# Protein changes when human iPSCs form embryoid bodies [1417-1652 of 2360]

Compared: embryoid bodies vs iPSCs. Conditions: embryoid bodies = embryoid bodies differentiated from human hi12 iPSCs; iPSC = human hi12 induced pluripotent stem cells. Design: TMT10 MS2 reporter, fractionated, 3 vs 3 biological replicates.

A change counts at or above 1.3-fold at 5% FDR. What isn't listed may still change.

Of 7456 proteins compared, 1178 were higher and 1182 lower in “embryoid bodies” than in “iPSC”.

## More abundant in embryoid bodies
gene	protein name	fold change	consistent replicates	q
ZHX3	Zinc fingers and homeoboxes protein 3	1.5x	3/3	0.004
HS2ST1	Heparan sulfate 2-O-sulfotransferase 1	1.5x	3/3	0.006
DCP1A	mRNA-decapping enzyme 1A	1.5x	3/3	0.004
VAMP5	Vesicle-associated membrane protein 5	1.5x	3/3	0.001
SRSF5	Serine/arginine-rich splicing factor 5	1.5x	3/3	0.006
SMARCC2	SWI/SNF related BAF chromatin remodeling complex subunit C2	1.5x	3/3	0.0002
SFXN1	Sideroflexin-1	1.5x	3/3	0.0001
SCARB2	Lysosome membrane protein 2	1.5x	3/3	0.003
ZNF280D	Zinc finger protein 280D	1.5x	3/3	0.01
KPNA4	Importin subunit alpha-3	1.5x	3/3	0.003
NADK2	NAD kinase 2, mitochondrial	1.5x	3/3	0.005
SPATA33	Spermatogenesis-associated protein 33	1.5x	3/3	0.006
DCXR	L-xylulose reductase	1.5x	3/3	0.0002
LIN7A	Protein lin-7 homolog A	1.5x	3/3	0.01
SFT2D3	Vesicle transport protein SFT2C	1.5x	3/3	0.02
OPTN	Optineurin	1.5x	3/3	0.0001
NCOR1	Nuclear receptor corepressor 1	1.5x	3/3	0.002
TGFBR1	TGF-beta receptor type-1	1.5x	3/3	0.003
PTBP2	Polypyrimidine tract-binding protein 2	1.5x	3/3	6e-05
BRD1	Bromodomain-containing protein 1	1.5x	3/3	0.005
TAGLN	Transgelin	1.5x	3/3	2e-05
ARHGEF17	Rho guanine nucleotide exchange factor 17	1.5x	3/3	0.02
ZFX	Zinc finger X-chromosomal protein	1.5x	3/3	0.005
P3H4	Endoplasmic reticulum protein SC65	1.5x	3/3	0.001
RAB4A	Ras-related protein Rab-4A	1.5x	3/3	0.006
NUCB2	Nucleobindin-2	1.5x	3/3	0.001
TUBB2B	Tubulin beta-2B chain	1.5x	3/3	0.009
DCX	Neuronal migration protein doublecortin	1.5x	3/3	0.001
PEX11B	Peroxisomal membrane protein 11B	1.5x	3/3	0.002
B3GALT6	Beta-1,3-galactosyltransferase 6	1.5x	3/3	0.003
CPSF7	Cleavage and polyadenylation specificity factor subunit 7	1.5x	3/3	0.0002
H6PD	GDH/6PGL endoplasmic bifunctional protein	1.5x	3/3	0.0005
GCAT	2-amino-3-ketobutyrate coenzyme A ligase, mitochondrial	1.5x	3/3	0.02
COMMD8	COMM domain-containing protein 8	1.5x	3/3	0.01
GSTK1	Glutathione S-transferase kappa 1	1.5x	3/3	0.0008
CDC42EP3	Cdc42 effector protein 3	1.5x	3/3	0.02
DGKH	Diacylglycerol kinase eta	1.5x	3/3	0.04
LLGL1	Lethal(2) giant larvae protein homolog 1	1.5x	3/3	0.0001
CD47	Leukocyte surface antigen CD47	1.5x	3/3	0.0005
CAPN7	Calpain-7	1.5x	3/3	0.006
DOCK1	Dedicator of cytokinesis protein 1	1.5x	3/3	0.001
SERPINE1	Plasminogen activator inhibitor 1	1.5x	3/3	0.03
PAM	Peptidyl-glycine alpha-amidating monooxygenase	1.5x	3/3	0.0005
MAPRE3	Microtubule-associated protein RP/EB family member 3	1.5x	3/3	0.0003
FAT4	Protocadherin Fat 4	1.5x	3/3	0.0005
BLOC1S5	Biogenesis of lysosome-related organelles complex 1 subunit 5	1.5x	3/3	0.002
TMSB10	Thymosin beta-10	1.5x	3/3	0.005
P4HA2	Prolyl 4-hydroxylase subunit alpha-2	1.5x	3/3	0.0005
WBP4	WW domain-binding protein 4	1.5x	3/3	0.007
CUTA	Protein CutA	1.5x	3/3	0.004
HIC2	Hypermethylated in cancer 2 protein	1.5x	3/3	0.006
PRR11	Proline-rich protein 11	1.5x	3/3	0.003
FEN1	Flap endonuclease 1	1.5x	3/3	0.0001
EIF4ENIF1	Eukaryotic translation initiation factor 4E transporter	1.5x	3/3	0.0002
PLTP	Phospholipid transfer protein	1.5x	3/3	0.04
KIF5C	Kinesin heavy chain isoform 5C	1.5x	3/3	3e-05
KDM3A	Lysine-specific demethylase 3A	1.5x	3/3	0.0002
UBE3B	Ubiquitin-protein ligase E3B	1.5x	3/3	0.02
TMLHE	Trimethyllysine dioxygenase, mitochondrial	1.5x	3/3	0.0002
TIGAR	Fructose-2,6-bisphosphatase TIGAR	1.5x	3/3	0.0002
NAXD	ATP-dependent (S)-NAD(P)H-hydrate dehydratase	1.5x	3/3	0.02
RBBP4	Histone-binding protein RBBP4	1.5x	3/3	0.002
RAP1GDS1	Rap1 GTPase-GDP dissociation stimulator 1	1.5x	3/3	0.0003
RBMS2	RNA-binding motif, single-stranded-interacting protein 2	1.5x	3/3	0.005
HDHD2	Haloacid dehalogenase-like hydrolase domain-containing protein 2	1.5x	3/3	0.003
MTCL2	Microtubule cross-linking factor 2	1.5x	3/3	0.0002
INIP	SOSS complex subunit C	1.5x	3/3	0.02
EDEM3	ER degradation-enhancing alpha-mannosidase-like protein 3	1.5x	3/3	0.03
GREM1	Gremlin-1	1.5x	3/3	0.007
NR2F6	Nuclear receptor subfamily 2 group F member 6	1.5x	3/3	0.0006
DAAM1	Disheveled-associated activator of morphogenesis 1	1.5x	3/3	0.003
AIP	AH receptor-interacting protein	1.5x	3/3	0.0004
RBMS1	RNA-binding motif, single-stranded-interacting protein 1	1.5x	3/3	0.0003
HINT2	Adenosine 5'-monophosphoramidase HINT2	1.5x	3/3	0.001
TNFAIP8	Tumor necrosis factor alpha-induced protein 8	1.5x	3/3	0.0003
ARL3	ADP-ribosylation factor-like protein 3	1.5x	3/3	0.001
HDAC4	Histone deacetylase 4	1.5x	3/3	0.003
ASS1	Argininosuccinate synthase	1.5x	3/3	0.001
UGGT1	UDP-glucose:glycoprotein glucosyltransferase 1	1.5x	3/3	2e-05
TOLLIP	Toll-interacting protein	1.5x	3/3	0.002
TTC13	Tetratricopeptide repeat protein 13	1.5x	3/3	0.006
ADNP	Activity-dependent neuroprotector homeobox protein	1.5x	3/3	0.0002
XRCC1	DNA repair protein XRCC1	1.5x	3/3	0.0005
ING2	Inhibitor of growth protein 2	1.5x	3/3	0.004
ZNF346	Zinc finger protein 346	1.5x	3/3	0.01
CLASP1	CLIP-associating protein 1	1.5x	3/3	3e-05
DBNL	Drebrin-like protein	1.5x	3/3	7e-05
IFI16	Gamma-interferon-inducible protein 16	1.5x	3/3	0.004
SVIP	Small VCP/p97-interacting protein	1.5x	3/3	0.04
TNFRSF12A	Tumor necrosis factor receptor superfamily member 12A	1.5x	3/3	0.004
MXRA7	Matrix-remodeling-associated protein 7	1.5x	3/3	0.05
AFAP1L2	Actin filament-associated protein 1-like 2	1.5x	3/3	0.008
MKRN2	E3 ubiquitin-protein ligase makorin-2	1.5x	3/3	0.003
ZNF384	Zinc finger protein 384	1.5x	3/3	0.009
MYH9	Myosin-9	1.5x	3/3	0.0002
GNB4	Guanine nucleotide-binding protein subunit beta-4	1.5x	3/3	0.0002
FXR2	RNA-binding protein FXR2	1.5x	3/3	8e-05
ZNF292	Zinc finger protein 292	1.5x	3/3	8e-05
TMEM65	Transmembrane protein 65	1.5x	3/3	0.04
PPP2CB	Serine/threonine-protein phosphatase 2A catalytic subunit beta isoform	1.5x	3/3	0.0006
DLC1	Rho GTPase-activating protein 7	1.5x	3/3	0.02
COL6A2	Collagen alpha-2(VI) chain	1.5x	3/3	0.0008
FLYWCH2	FLYWCH family member 2	1.5x	3/3	0.003
NSL1	Kinetochore-associated protein NSL1 homolog	1.5x	3/3	0.002
HIBADH	3-hydroxyisobutyrate dehydrogenase, mitochondrial	1.5x	3/3	0.004
GYS1	Glycogen [starch] synthase, muscle	1.5x	3/3	0.0001
CDK5	Cyclin-dependent kinase 5	1.5x	3/3	0.002
TTYH3	Protein tweety homolog 3	1.4x	3/3	0.002
SMARCD1	SWI/SNF-related matrix-associated actin-dependent regulator of chromatin subfamily D member 1	1.4x	3/3	8e-05
STAG1	Cohesin subunit SA-1	1.4x	3/3	0.0003
FAS	Tumor necrosis factor receptor superfamily member 6	1.4x	3/3	0.004
ELMOD2	ELMO domain-containing protein 2	1.4x	3/3	0.0007
PHF14	PHD finger protein 14	1.4x	3/3	0.0004
PALS1	Protein PALS1	1.4x	3/3	0.0005
PRKRA	Interferon-inducible double-stranded RNA-dependent protein kinase activator A	1.4x	3/3	0.0001
MDC1	Mediator of DNA damage checkpoint protein 1	1.4x	3/3	3e-05
KCTD15	BTB/POZ domain-containing protein KCTD15	1.4x	3/3	0.0003
PIK3CA	Phosphatidylinositol 4,5-bisphosphate 3-kinase catalytic subunit alpha isoform	1.4x	3/3	0.03

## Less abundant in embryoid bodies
gene	name	fold change	consistent replicates	q
DHDDS	Dehydrodolichyl diphosphate synthase complex subunit DHDDS	1.5x	3/3	0.03
USP28	Ubiquitin carboxyl-terminal hydrolase 28	1.5x	3/3	0.0006
BICC1	Protein bicaudal C homolog 1	1.5x	3/3	0.02
EXD2	Exonuclease 3'-5' domain-containing protein 2	1.5x	3/3	0.002
PTPRK	Receptor-type tyrosine-protein phosphatase kappa	1.5x	3/3	0.001
CEBPZ	CCAAT/enhancer-binding protein zeta	1.5x	3/3	5e-05
CCDC51	Mitochondrial potassium channel	1.5x	3/3	0.002
RTN4IP1	NAD(P)H oxidoreductase RTN4IP1, mitochondrial	1.5x	3/3	0.01
DNAJA2	DnaJ homolog subfamily A member 2	1.5x	3/3	2e-05
NOM1	Nucleolar MIF4G domain-containing protein 1	1.5x	3/3	5e-05
GSR	Glutathione reductase, mitochondrial	1.5x	3/3	0.0004
NQO2	Ribosyldihydronicotinamide dehydrogenase [quinone]	1.5x	3/3	0.0001
ATP5PF	ATP synthase peripheral stalk subunit F6, mitochondrial	1.5x	3/3	0.002
METTL2A	tRNA N(3)-cytidine methyltransferase METTL2A	1.5x	3/3	0.0006
BCOR	BCL-6 corepressor	1.5x	3/3	0.01
TMX2	Thioredoxin-related transmembrane protein 2	1.5x	3/3	0.005
PGAM5	Serine/threonine-protein phosphatase PGAM5, mitochondrial	1.5x	3/3	0.001
ARPC5L	Actin-related protein 2/3 complex subunit 5-like protein	1.5x	3/3	0.0004
PCK2	Phosphoenolpyruvate carboxykinase [GTP], mitochondrial	1.5x	3/3	0.0001
NCDN	Neurochondrin	1.5x	3/3	0.0003
ADAMTS1	A disintegrin and metalloproteinase with thrombospondin motifs 1	1.5x	3/3	0.03
YIPF3	Protein YIPF3	1.5x	3/3	0.04
AP1G2	AP-1 complex subunit gamma-like 2	1.5x	3/3	0.0002
NOB1	RNA-binding protein NOB1	1.5x	3/3	0.0006
SYNGR2	Synaptogyrin-2	1.5x	3/3	0.0005
PTGR2	Prostaglandin reductase 2	1.5x	3/3	0.0008
EMG1	Ribosomal RNA small subunit methyltransferase NEP1	1.5x	3/3	0.0001
WDR62	WD repeat-containing protein 62	1.5x	3/3	0.01
EIF3G	Eukaryotic translation initiation factor 3 subunit G	1.5x	3/3	3e-05
UBE2G1	Ubiquitin-conjugating enzyme E2 G1	1.5x	3/3	0.0002
DUSP23	Dual specificity protein phosphatase 23	1.5x	3/3	0.002
RPS9	Small ribosomal subunit protein uS4	1.5x	3/3	0.0002
KIF1A	Kinesin-like protein KIF1A	1.5x	3/3	4e-05
MRPS35	Small ribosomal subunit protein mS35	1.5x	3/3	4e-05
BICD1	Protein bicaudal D homolog 1	1.5x	3/3	0.0003
EIF2AK2	Interferon-induced, double-stranded RNA-activated protein kinase	1.5x	3/3	0.0001
CHORDC1	Cysteine and histidine-rich domain-containing protein 1	1.5x	3/3	0.001
BECN1	Beclin-1	1.5x	3/3	0.002
SDHAF3	Succinate dehydrogenase assembly factor 3, mitochondrial	1.5x	3/3	0.02
KATNB1	Katanin p80 WD40 repeat-containing subunit B1	1.5x	3/3	0.001
HPS3	BLOC-2 complex member HPS3	1.5x	3/3	0.01
ABCC5	ATP-binding cassette sub-family C member 5	1.5x	3/3	0.0006
UCHL1	Ubiquitin carboxyl-terminal hydrolase isozyme L1	1.5x	3/3	0.0006
ASNS	Asparagine synthetase [glutamine-hydrolyzing]	1.5x	3/3	0.0001
FAR1	Fatty acyl-CoA reductase 1	1.5x	3/3	0.005
MRM3	rRNA methyltransferase 3, mitochondrial	1.5x	3/3	0.0004
APP	Amyloid-beta precursor protein	1.5x	3/3	7e-05
RCC2	Protein RCC2	1.5x	3/3	2e-05
DHCR7	7-dehydrocholesterol reductase	1.5x	3/3	0.001
SCO1	Protein SCO1 homolog, mitochondrial	1.5x	3/3	0.002
FAU	Ubiquitin-like FUBI-ribosomal protein eS30 fusion protein	1.5x	3/3	0.02
GHDC	GH3 domain-containing protein	1.4x	3/3	0.003
ACAD8	Isobutyryl-CoA dehydrogenase, mitochondrial	1.4x	3/3	0.0002
CLDND1	Claudin domain-containing protein 1	1.4x	3/3	0.006
DIAPH1	Protein diaphanous homolog 1	1.4x	3/3	2e-05
COQ5	2-methoxy-6-polyprenyl-1,4-benzoquinol methylase, mitochondrial	1.4x	3/3	0.001
TIMM8B	Mitochondrial import inner membrane translocase subunit Tim8 B	1.4x	3/3	0.0007
IMPDH2	Inosine-5'-monophosphate dehydrogenase 2	1.4x	3/3	0.0001
MRFAP1	MORF4 family-associated protein 1	1.4x	3/3	0.001
SMC1B	Structural maintenance of chromosomes protein 1B	1.4x	3/3	0.006
PEX3	Peroxisomal biogenesis factor 3	1.4x	3/3	0.02
ZNF316	Zinc finger protein 316	1.4x	3/3	0.04
PDP1	[Pyruvate dehydrogenase [acetyl-transferring]]-phosphatase 1, mitochondrial	1.4x	3/3	0.0004
PXN	Paxillin	1.4x	3/3	7e-05
KCT2	Keratinocyte-associated transmembrane protein 2	1.4x	3/3	0.002
NFU1	NFU1 iron-sulfur cluster scaffold homolog, mitochondrial	1.4x	3/3	0.005
RACK1	Small ribosomal subunit protein RACK1	1.4x	3/3	0.002
WNK2	Serine/threonine-protein kinase WNK2	1.4x	3/3	0.002
NOPCHAP1	NOP protein chaperone 1	1.4x	3/3	0.0002
ARMC6	Armadillo repeat-containing protein 6	1.4x	3/3	4e-05
UBR4	E3 ubiquitin-protein ligase UBR4	1.4x	3/3	3e-05
PAWR	PRKC apoptosis WT1 regulator protein	1.4x	3/3	0.0005
TVP23B/TVP23C	Golgi apparatus membrane protein TVP23 homolog B	1.4x	3/3	0.002
DBI	Acyl-CoA-binding protein	1.4x	3/3	0.03
DNAJC16	DnaJ homolog subfamily C member 16	1.4x	3/3	0.003
ZNF93	Zinc finger protein 93	1.4x	3/3	0.003
SNX9	Sorting nexin-9	1.4x	3/3	0.0004
NLE1	Notchless protein homolog 1	1.4x	3/3	0.01
MRPS28	Small ribosomal subunit protein bS1m	1.4x	3/3	0.0009
HMOX2	Heme oxygenase 2	1.4x	3/3	0.0002
RSL1D1	Ribosomal L1 domain-containing protein 1	1.4x	3/3	0.0003
VMP1	Vacuole membrane protein 1	1.4x	3/3	0.04
ABCD4	Lysosomal cobalamin transporter ABCD4	1.4x	3/3	0.03
ABCB7	Iron-sulfur clusters transporter ABCB7, mitochondrial	1.4x	3/3	0.006
DAG1	Dystroglycan 1	1.4x	3/3	0.0001
POLR1A	DNA-directed RNA polymerase I subunit RPA1	1.4x	3/3	0.0004
ATP11C	Phospholipid-transporting ATPase IG	1.4x	3/3	0.0006
NOL11	Nucleolar protein 11	1.4x	3/3	0.001
MTMR2	Phosphatidylinositol-3,5-bisphosphate 3-phosphatase MTMR2	1.4x	3/3	0.0002
TIMM29	Mitochondrial import inner membrane translocase subunit Tim29	1.4x	3/3	0.02
PXDN	Peroxidasin homolog	1.4x	3/3	0.0005
RNF167	E3 ubiquitin-protein ligase RNF167	1.4x	3/3	0.005
TMEM237	Transmembrane protein 237	1.4x	3/3	0.01
KDM2B	Lysine-specific demethylase 2B	1.4x	3/3	0.009
CCDC91	Coiled-coil domain-containing protein 91	1.4x	3/3	9e-05
ANKZF1	tRNA endonuclease ANKZF1	1.4x	3/3	0.001
CTH	Cystathionine gamma-lyase	1.4x	3/3	0.001
ARL6	ADP-ribosylation factor-like protein 6	1.4x	3/3	0.003
APTX	Aprataxin	1.4x	3/3	0.01
EPPK1	Epiplakin	1.4x	3/3	0.0003
ZNF281	Zinc finger protein 281	1.4x	3/3	4e-05
MOSPD2	Motile sperm domain-containing protein 2	1.4x	3/3	0.008
LYSMD2	LysM and putative peptidoglycan-binding domain-containing protein 2	1.4x	3/3	0.01
MAIP1	m-AAA protease-interacting protein 1, mitochondrial	1.4x	3/3	0.0003
ITGB3	Integrin beta-3	1.4x	3/3	0.02
CDCA2	Cell division cycle-associated protein 2	1.4x	3/3	0.0003
EIF4E	Eukaryotic translation initiation factor 4E	1.4x	3/3	0.001
GK/GK3	Glycerol kinase	1.4x	3/3	0.02
EIF3CL	Eukaryotic translation initiation factor 3 subunit C-like protein	1.4x	3/3	0.01
POLR3D	DNA-directed RNA polymerase III subunit RPC4	1.4x	3/3	0.001
TIMM13	Mitochondrial import inner membrane translocase subunit Tim13	1.4x	3/3	0.0003
BAK1	Bcl-2 homologous antagonist/killer	1.4x	3/3	0.008
NFXL1	NF-X1-type zinc finger protein NFXL1	1.4x	3/3	4e-05
ACD	Adrenocortical dysplasia protein homolog	1.4x	3/3	0.008
GNL3L	Guanine nucleotide-binding protein-like 3-like protein	1.4x	3/3	7e-05
RHPN2/RHPN2P1	Rhophilin-2	1.4x	3/3	0.0004
HSPA9	Stress-70 protein, mitochondrial	1.4x	3/3	0.0001
DCUN1D5	DCN1-like protein 5	1.4x	3/3	0.006